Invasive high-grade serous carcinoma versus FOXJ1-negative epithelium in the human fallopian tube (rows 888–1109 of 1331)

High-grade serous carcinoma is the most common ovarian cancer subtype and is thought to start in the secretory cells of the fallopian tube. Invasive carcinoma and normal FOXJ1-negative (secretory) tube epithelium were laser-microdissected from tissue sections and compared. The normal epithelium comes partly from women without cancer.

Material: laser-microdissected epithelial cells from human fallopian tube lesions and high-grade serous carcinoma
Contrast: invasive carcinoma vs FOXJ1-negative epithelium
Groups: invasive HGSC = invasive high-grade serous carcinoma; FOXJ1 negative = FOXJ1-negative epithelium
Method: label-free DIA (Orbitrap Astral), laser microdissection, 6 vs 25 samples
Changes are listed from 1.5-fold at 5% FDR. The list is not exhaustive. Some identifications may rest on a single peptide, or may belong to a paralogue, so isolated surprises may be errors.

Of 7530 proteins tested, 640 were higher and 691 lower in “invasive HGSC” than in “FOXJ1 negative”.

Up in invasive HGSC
symbol,accession,protein,fold_change,q
WDR36,Q8NI36,WD repeat-containing protein 36,1.6-fold,0.001
GATAD2B,Q8WXI9,Transcriptional repressor p66-beta,1.6-fold,0.0001
PPIE,Q9UNP9,Peptidyl-prolyl cis-trans isomerase E,1.6-fold,0.0003
EEF1D,P29692,Elongation factor 1-delta,1.6-fold,8e-07
MTG2,Q9H4K7,Mitochondrial ribosome-associated GTPase 2,1.6-fold,0.01
RAMAC,Q9BTL3,RNA guanine-N7 methyltransferase activating subunit,1.6-fold,0.003
SUPT16H,Q9Y5B9,FACT complex subunit SPT16,1.6-fold,3e-05
USP28,Q96RU2,Ubiquitin carboxyl-terminal hydrolase 28,1.6-fold,0.004
BCS1L,Q9Y276,Mitochondrial chaperone BCS1,1.6-fold,0.003
PCNA,P12004,Proliferating cell nuclear antigen,1.6-fold,0.0002
PRORP,O15091,Mitochondrial ribonuclease P catalytic subunit,1.6-fold,0.005
BRPF1,P55201,Peregrin,1.6-fold,0.006
PRCC,Q92733,Proline-rich protein PRCC,1.6-fold,0.001
RPL7L1,Q6DKI1,Ribosomal protein uL30-like,1.6-fold,0.0004
SMC2,O95347,Structural maintenance of chromosomes protein 2,1.6-fold,0.03
GFM1,Q96RP9,"Elongation factor G, mitochondrial",1.6-fold,0.0007
CWC22,Q9HCG8,Pre-mRNA-splicing factor CWC22 homolog,1.6-fold,0.003
YWHAG,P61981,14-3-3 protein gamma,1.6-fold,0.0007
ADNP,Q9H2P0,Activity-dependent neuroprotector homeobox protein,1.6-fold,0.0004
WDR4,P57081,tRNA (guanine-N(7)-)-methyltransferase non-catalytic subunit WDR4,1.6-fold,0.01
NOC2L,Q9Y3T9,Nucleolar complex protein 2 homolog,1.6-fold,0.006
PUS1,Q9Y606,Pseudouridylate synthase 1 homolog,1.6-fold,0.0005
DDAH2,O95865,Putative hydrolase DDAH2,1.6-fold,0.01
SF3B5,Q9BWJ5,Splicing factor 3B subunit 5,1.6-fold,0.005
ZNF428,Q96B54,Zinc finger protein 428,1.6-fold,0.04
PTRH1,Q86Y79,Peptidyl-tRNA hydrolase,1.6-fold,0.02
PHB2,Q99623,Prohibitin-2,1.6-fold,0.0002
PPP4R3B,Q5MIZ7,Serine/threonine-protein phosphatase 4 regulatory subunit 3B,1.6-fold,0.0001
SMC6,Q96SB8,Structural maintenance of chromosomes protein 6,1.6-fold,0.0008
BAZ1B,Q9UIG0,Tyrosine-protein kinase BAZ1B,1.6-fold,0.0003
THNSL1,Q8IYQ7,Threonine synthase-like 1,1.6-fold,0.002
RNPS1,Q15287,RNA-binding protein with serine-rich domain 1,1.6-fold,0.0009
ESRP1,Q6NXG1,Epithelial splicing regulatory protein 1,1.6-fold,5e-05
CHPF2,Q9P2E5,Chondroitin sulfate glucuronyltransferase,1.6-fold,0.01
CTPS1,P17812,CTP synthase 1,1.6-fold,0.0004
UCK2,Q9BZX2,Uridine-cytidine kinase 2,1.6-fold,0.009
DCAF16,Q9NXF7,DDB1- and CUL4-associated factor 16,1.6-fold,0.01
RBM17,Q96I25,Splicing factor 45,1.6-fold,0.0002
AAMP,Q13685,Angio-associated migratory cell protein,1.6-fold,0.003
SFSWAP,Q12872,"Splicing factor, suppressor of white-apricot homolog",1.6-fold,6e-05
RPS27,P42677,Small ribosomal subunit protein eS27,1.6-fold,0.04
RRP1B,Q14684,Ribosomal RNA processing protein 1 homolog B,1.6-fold,0.004
SENP3,Q9H4L4,Sentrin-specific protease 3,1.6-fold,5e-05
MEPCE,Q7L2J0,7SK snRNA methylphosphate capping enzyme,1.6-fold,0.001
RBM23,Q86U06,Probable RNA-binding protein 23,1.6-fold,0.009
GET3,O43681,ATPase GET3,1.6-fold,0.003
TRAP1,Q12931,"Heat shock protein 75 kDa, mitochondrial",1.6-fold,0.0008
ARX,Q96QS3,Homeobox protein ARX,1.6-fold,0.02
DEK,P35659,Protein DEK,1.6-fold,0.0003
RCOR1,Q9UKL0,REST corepressor 1,1.6-fold,0.001
FEN1,P39748,Flap endonuclease 1,1.6-fold,0.003
PHC1,P78364,Polyhomeotic-like protein 1,1.6-fold,0.03
ATPAF1,Q5TC12,ATP synthase mitochondrial F1 complex assembly factor 1,1.6-fold,0.0004
UBFD1,O14562,Ubiquitin domain-containing protein UBFD1,1.6-fold,7e-05
CD47,Q08722,Leukocyte surface antigen CD47,1.6-fold,0.05
SIRT1,Q96EB6,NAD-dependent protein deacetylase sirtuin-1,1.6-fold,0.002
ERCC2,P18074,General transcription and DNA repair factor IIH helicase subunit XPD,1.6-fold,0.0004
TEAD1,P28347,Transcriptional enhancer factor TEF-1,1.6-fold,0.009
RBBP9,O75884,Serine hydrolase RBBP9,1.6-fold,0.02
DNTTIP2,Q5QJE6,Deoxynucleotidyltransferase terminal-interacting protein 2,1.6-fold,0.0002
PTK7,Q13308,Inactive tyrosine-protein kinase 7,1.6-fold,0.002
ERCC6,Q03468,DNA excision repair protein ERCC-6,1.6-fold,0.02
YWHAQ,P27348,14-3-3 protein theta,1.6-fold,0.0003
DDX46,Q7L014,Probable ATP-dependent RNA helicase DDX46,1.6-fold,2e-05
LARP7,Q4G0J3,La-related protein 7,1.6-fold,0.0001
XRN2,Q9H0D6,5'-3' exoribonuclease 2,1.6-fold,2e-05
USP36,Q9P275,Ubiquitin carboxyl-terminal hydrolase 36,1.6-fold,0.02
GIPC2,Q8TF65,PDZ domain-containing protein GIPC2,1.6-fold,0.03
ZMIZ1,Q9ULJ6,Zinc finger MIZ domain-containing protein 1,1.6-fold,0.0002
MAP7D1,Q3KQU3,MAP7 domain-containing protein 1,1.6-fold,0.003
GLRX5,Q86SX6,"Glutaredoxin-related protein 5, mitochondrial",1.6-fold,0.0005
RSL1D1,O76021,Ribosomal L1 domain-containing protein 1,1.6-fold,0.003
SLC4A1AP,Q9BWU0,Kanadaptin,1.6-fold,0.007
NASP,P49321,Nuclear autoantigenic sperm protein,1.6-fold,0.0003
PPP1R11,O60927,E3 ubiquitin-protein ligase PPP1R11,1.6-fold,0.02
MMTAG2,Q9BU76,Multiple myeloma tumor-associated protein 2,1.6-fold,0.0005
LZTS3,O60299,Leucine zipper putative tumor suppressor 3,1.6-fold,0.05
ATAD1,Q8NBU5,Outer mitochondrial transmembrane helix translocase,1.6-fold,7e-05
PRKDC,P78527,DNA-dependent protein kinase catalytic subunit,1.6-fold,7e-06
CLDN3,O15551,Claudin-3,1.6-fold,0.04
MEN1,O00255,Menin,1.6-fold,0.02
NSUN4,Q96CB9,5-cytosine rRNA methyltransferase NSUN4,1.6-fold,0.002
SART1,O43290,U4/U6.U5 tri-snRNP-associated protein 1,1.6-fold,5e-05
UTP14A,Q9BVJ6,U3 small nucleolar RNA-associated protein 14 homolog A,1.6-fold,0.003
MDH2,P40926,"Malate dehydrogenase, mitochondrial",1.6-fold,0.0005
PLA2G15,Q8NCC3,Lysosomal phospholipase A and acyltransferase,1.6-fold,0.02
HSD17B10,Q99714,3-hydroxyacyl-CoA dehydrogenase type-2,1.6-fold,0.0008
HTATIP2,Q9BUP3,Protein HTATIP2,1.6-fold,0.03
PYCR2,Q96C36,Pyrroline-5-carboxylate reductase 2,1.6-fold,0.02
MED14,O60244,Mediator of RNA polymerase II transcription subunit 14,1.6-fold,0.001
TBL1XR1,Q9BZK7,F-box-like/WD repeat-containing protein TBL1XR1,1.6-fold,0.003
LGALS3BP,Q08380,Galectin-3-binding protein,1.6-fold,0.03
U2SURP,O15042,U2 snRNP-associated SURP motif-containing protein,1.6-fold,6e-05
HDGF,P51858,Hepatoma-derived growth factor,1.6-fold,0.0001
MTHFD1L,Q6UB35,"Monofunctional C1-tetrahydrofolate synthase, mitochondrial",1.6-fold,0.008
GART,P22102,Trifunctional purine biosynthetic protein adenosine-3,1.6-fold,0.0002
RFC3,P40938,Replication factor C subunit 3,1.6-fold,0.004
CS,O75390,"Citrate synthase, mitochondrial",1.6-fold,0.0001
PELP1,Q8IZL8,"Proline-, glutamic acid- and leucine-rich protein 1",1.6-fold,0.0006
ASXL2,Q76L83,Putative Polycomb group protein ASXL2,1.6-fold,0.03
DNTTIP1,Q9H147,Deoxynucleotidyltransferase terminal-interacting protein 1,1.6-fold,0.007
FUBP1,Q96AE4,Far upstream element-binding protein 1,1.6-fold,4e-05
RRP7A,Q9Y3A4,Ribosomal RNA-processing protein 7 homolog A,1.6-fold,0.004
TOMM22,Q9NS69,Mitochondrial import receptor subunit TOM22 homolog,1.6-fold,0.001
PUF60,Q9UHX1,Poly(U)-binding-splicing factor PUF60,1.6-fold,6e-05
MDC1,Q14676,Mediator of DNA damage checkpoint protein 1,1.6-fold,0.0006
DBR1,Q9UK59,Lariat debranching enzyme,1.6-fold,0.0009
PARP12,Q9H0J9,Protein mono-ADP-ribosyltransferase PARP12,1.6-fold,0.04
CYHR1,Q6ZMK1,Cysteine and histidine-rich protein 1,1.6-fold,0.02
PKN1,Q16512,Serine/threonine-protein kinase N1,1.6-fold,0.0004
DDX31,Q9H8H2,ATP-dependent DNA helicase DDX31,1.6-fold,0.003

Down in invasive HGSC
gene_name,accession,protein_name,fold_change,q
SERPINB1,P30740,Leukocyte elastase inhibitor,1.7-fold,0.008
CASK,O14936,Peripheral plasma membrane protein CASK,1.7-fold,0.0003
GPHN,Q9NQX3,Gephyrin,1.7-fold,0.0002
SYNJ2,O15056,Synaptojanin-2,1.7-fold,0.002
SSH3,Q8TE77,Protein phosphatase Slingshot homolog 3,1.7-fold,0.0007
IFT43,Q96FT9,Intraflagellar transport protein 43 homolog,1.7-fold,0.02
IQGAP2,Q13576,Ras GTPase-activating-like protein IQGAP2,1.7-fold,0.02
MYO1D,O94832,Unconventional myosin-Id,1.7-fold,3e-05
EHD2,Q9NZN4,EH domain-containing protein 2,1.7-fold,0.03
PTGS1,P23219,Prostaglandin G/H synthase 1,1.7-fold,0.008
ANXA4,P09525,Annexin A4,1.7-fold,0.001
TSPAN14,Q8NG11,Tetraspanin-14,1.7-fold,0.0006
TRAPPC8,Q9Y2L5,Trafficking protein particle complex subunit 8,1.7-fold,0.0003
MT-CO2,P00403,Cytochrome c oxidase subunit 2,1.7-fold,0.001
CEP95,Q96GE4,Centrosomal protein of 95 kDa,1.7-fold,0.03
TUBG1,P23258,Tubulin gamma-1 chain,1.7-fold,1e-05
TPP1,O14773,Tripeptidyl-peptidase 1,1.7-fold,0.008
BAG3,O95817,BAG family molecular chaperone regulator 3,1.7-fold,0.003
OSCP1,Q8WVF1,Protein OSCP1,1.7-fold,0.01
DSG2,Q14126,Desmoglein-2,1.7-fold,0.002
DHRS7B,Q6IAN0,Dehydrogenase/reductase SDR family member 7B,1.7-fold,0.0002
TMED5,Q9Y3A6,Transmembrane emp24 domain-containing protein 5,1.7-fold,0.0004
SLC26A2,P50443,Sulfate transporter,1.7-fold,0.02
RAB23,Q9ULC3,Ras-related protein Rab-23,1.7-fold,0.007
TOM1L2,Q6ZVM7,TOM1-like protein 2,1.7-fold,0.0001
ATG7,O95352,Ubiquitin-like modifier-activating enzyme ATG7,1.7-fold,4e-05
EPCAM,P16422,Epithelial cell adhesion molecule,1.7-fold,0.0002
POLR2M,P0CAP2,DNA-directed RNA polymerase II subunit GRINL1A,1.7-fold,0.001
IQGAP1,P46940,Ras GTPase-activating-like protein IQGAP1,1.7-fold,4e-05
CELSR2,Q9HCU4,Cadherin EGF LAG seven-pass G-type receptor 2,1.7-fold,0.002
ZZEF1,O43149,Zinc finger ZZ-type and EF-hand domain-containing protein 1,1.7-fold,0.001
DENND4A,Q7Z401,C-myc promoter-binding protein,1.7-fold,0.005
KLC2,Q9H0B6,Kinesin light chain 2,1.7-fold,0.01
GOLM2,Q6P4E1,Protein GOLM2,1.7-fold,0.002
NAAA,Q02083,N-acylethanolamine-hydrolyzing acid amidase,1.7-fold,0.04
ELP6,Q0PNE2,Elongator complex protein 6,1.7-fold,0.04
MPZL2,O60487,Myelin protein zero-like protein 2,1.7-fold,0.002
CDC42BPG,Q6DT37,Serine/threonine-protein kinase MRCK gamma,1.7-fold,0.002
TMEM192,Q8IY95,Transmembrane protein 192,1.7-fold,0.001
TMEM68,Q96MH6,DGAT1/2-independent enzyme synthesizing storage lipids,1.7-fold,0.0001
SIK3,Q9Y2K2,Serine/threonine-protein kinase SIK3,1.7-fold,0.01
ALDH2,P05091,"Aldehyde dehydrogenase, mitochondrial",1.7-fold,0.05
LIAT1,Q6ZQX7,Protein LIAT1,1.7-fold,0.02
CORO2B,Q9UQ03,Coronin-2B,1.7-fold,0.009
TXNL1,O43396,Thioredoxin-like protein 1,1.7-fold,0.01
ETFDH,Q16134,"Electron transfer flavoprotein-ubiquinone oxidoreductase, mitochondrial",1.7-fold,0.0006
BAG1,Q99933,BAG family molecular chaperone regulator 1,1.7-fold,0.002
SFXN3,Q9BWM7,Sideroflexin-3,1.7-fold,0.01
PPP2R2A,P63151,Serine/threonine-protein phosphatase 2A 55 kDa regulatory subunit B alpha isoform,1.7-fold,0.003
NFIC,P08651,Nuclear factor 1 C-type,1.7-fold,0.0007
UFC1,Q9Y3C8,Ubiquitin-fold modifier-conjugating enzyme 1,1.7-fold,0.0004
TNIP1,Q15025,TNFAIP3-interacting protein 1,1.7-fold,0.04
MYO1E,Q12965,Unconventional myosin-Ie,1.7-fold,4e-05
SNX9,Q9Y5X1,Sorting nexin-9,1.7-fold,0.0001
FAM110C,Q1W6H9,Protein FAM110C,1.7-fold,0.04
EML1,O00423,Echinoderm microtubule-associated protein-like 1,1.7-fold,0.0004
CELSR1,Q9NYQ6,Cadherin EGF LAG seven-pass G-type receptor 1,1.7-fold,0.0001
PTPRM,P28827,Receptor-type tyrosine-protein phosphatase mu,1.7-fold,0.001
TOLLIP,Q9H0E2,Toll-interacting protein,1.7-fold,6e-05
IFT20,Q8IY31,Intraflagellar transport protein 20 homolog,1.7-fold,0.01
TBCD,Q9BTW9,Tubulin-specific chaperone D,1.7-fold,0.001
WDR24,Q96S15,GATOR2 complex protein WDR24,1.7-fold,0.0007
ANO6,Q4KMQ2,Anoctamin-6,1.7-fold,0.01
ARHGDIB,P52566,Rho GDP-dissociation inhibitor 2,1.7-fold,0.007
CIAO3,Q9H6Q4,Cytosolic iron-sulfur assembly component 3,1.7-fold,0.0008
PLS3,P13797,Plastin-3,1.6-fold,0.001
ATG2B,Q96BY7,Autophagy-related protein 2 homolog B,1.6-fold,0.003
HSD17B4,P51659,Peroxisomal multifunctional enzyme type 2,1.6-fold,0.006
RGS12,O14924,Regulator of G-protein signaling 12,1.6-fold,0.0004
RPS6KA1,Q15418,Ribosomal protein S6 kinase alpha-1,1.6-fold,0.0004
MTR,Q99707,Methionine synthase,1.6-fold,0.005
KDSR,Q06136,3-ketodihydrosphingosine reductase,1.6-fold,0.01
GNPDA2,Q8TDQ7,Glucosamine-6-phosphate deaminase 2,1.6-fold,0.01
PDE6D,O43924,"Retinal rod rhodopsin-sensitive cGMP 3',5'-cyclic phosphodiesterase subunit delta",1.6-fold,2e-05
COG6,Q9Y2V7,Conserved oligomeric Golgi complex subunit 6,1.6-fold,0.007
ITPR1,Q14643,"Inositol 1,4,5-trisphosphate-gated calcium channel ITPR1",1.6-fold,0.01
DLG5,Q8TDM6,Disks large homolog 5,1.6-fold,0.01
SETD7,Q8WTS6,Histone-lysine N-methyltransferase SETD7,1.6-fold,0.0005
TM9SF1,O15321,Transmembrane 9 superfamily member 1,1.6-fold,0.002
TOM1,O60784,Target of Myb1 membrane trafficking protein,1.6-fold,0.0006
DDRGK1,Q96HY6,DDRGK domain-containing protein 1,1.6-fold,0.0001
NPHP4,O75161,Nephrocystin-4,1.6-fold,0.04
UACA,Q9BZF9,Uveal autoantigen with coiled-coil domains and ankyrin repeats,1.6-fold,0.0003
DSP,P15924,Desmoplakin,1.6-fold,0.03
PPA2,Q9H2U2,"Inorganic pyrophosphatase 2, mitochondrial",1.6-fold,9e-05
FLII,Q13045,Protein flightless-1 homolog,1.6-fold,5e-05
SELENOO,Q9BVL4,"Protein adenylyltransferase SelO, mitochondrial",1.6-fold,0.002
FARP1,Q9Y4F1,"FERM, ARHGEF and pleckstrin domain-containing protein 1",1.6-fold,0.007
PRUNE2,Q8WUY3,Protein prune homolog 2,1.6-fold,0.002
PPP5C,P53041,Serine/threonine-protein phosphatase 5,1.6-fold,0.002
DESI1,Q6ICB0,Desumoylating isopeptidase 1,1.6-fold,0.02
RBKS,Q9H477,Ribokinase,1.6-fold,0.02
LLGL2,Q6P1M3,LLGL scribble cell polarity complex component 2,1.6-fold,0.0004
PELO,Q9BRX2,Protein pelota homolog,1.6-fold,0.0006
ELF1,P32519,ETS-related transcription factor Elf-1,1.6-fold,0.001
DOCK5,Q9H7D0,Dedicator of cytokinesis protein 5,1.6-fold,0.02
SH3GLB1,Q9Y371,Endophilin-B1,1.6-fold,0.0004
PTPRE,P23469,Receptor-type tyrosine-protein phosphatase epsilon,1.6-fold,0.009
CARMIL1,Q5VZK9,F-actin-uncapping protein LRRC16A,1.6-fold,0.002
ERGIC1,Q969X5,Endoplasmic reticulum-Golgi intermediate compartment protein 1,1.6-fold,0.005
GFM2,Q969S9,"Ribosome-releasing factor 2, mitochondrial",1.6-fold,0.03
RELCH,Q9P260,RAB11-binding protein RELCH,1.6-fold,0.01
AGL,P35573,Glycogen debranching enzyme,1.6-fold,2e-05
SCPEP1,Q9HB40,Retinoid-inducible serine carboxypeptidase,1.6-fold,0.04
MACROD2,A1Z1Q3,ADP-ribose glycohydrolase MACROD2,1.6-fold,0.005
SLC44A3,Q8N4M1,Choline transporter-like protein 3,1.6-fold,0.04
LGALS9B/LGALS9C,Q3B8N2,Galectin-9B,1.6-fold,0.0004
SLC25A40,Q8TBP6,Mitochondrial glutathione transporter SLC25A40,1.6-fold,0.03
GALNS,P34059,N-acetylgalactosamine-6-sulfatase,1.6-fold,0.02
JMJD7,P0C870,Bifunctional peptidase and (3S)-lysyl hydroxylase JMJD7,1.6-fold,0.008
COG8,Q96MW5,Conserved oligomeric Golgi complex subunit 8,1.6-fold,0.001